**Mouse blood plasma metabolites after 10 Gy gamma irradiation in iron-loaded animals**

Iron overload was induced in mice by repeated intravenous iron dextran infusions. The animals were then exposed to 10 Gy of caesium-137 gamma radiation, split into two doses three hours apart, which is a myeloablative dose. Heparinized plasma taken four days later was compared with that of iron-loaded, non-irradiated mice.

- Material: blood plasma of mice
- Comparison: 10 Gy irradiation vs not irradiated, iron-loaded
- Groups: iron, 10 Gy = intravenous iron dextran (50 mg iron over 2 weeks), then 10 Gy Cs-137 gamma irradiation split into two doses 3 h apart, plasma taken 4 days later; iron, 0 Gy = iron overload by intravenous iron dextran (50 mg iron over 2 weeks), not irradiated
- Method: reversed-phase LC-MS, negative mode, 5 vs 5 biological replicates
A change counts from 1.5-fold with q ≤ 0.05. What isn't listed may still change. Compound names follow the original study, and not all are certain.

Of 78 compounds compared, 2 were higher and 1 lower in “iron, 10 Gy” than in “iron, 0 Gy”.

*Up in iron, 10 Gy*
molecule,fold_change,replicates_agreeing
Phosphocreatine,1.9x,5/5
Glucose 6-phosphate or Glucose 1-phosphate,1.8x,5/5

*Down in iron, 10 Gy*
molecule,fold_change,replicates_agreeing
Stearidonic acid,2.2x,5/5

Phosphocreatine and a hexose phosphate are higher after irradiation. Both are normally intracellular, so their rise in plasma may reflect release from damaged or lysed cells rather than altered circulating metabolism.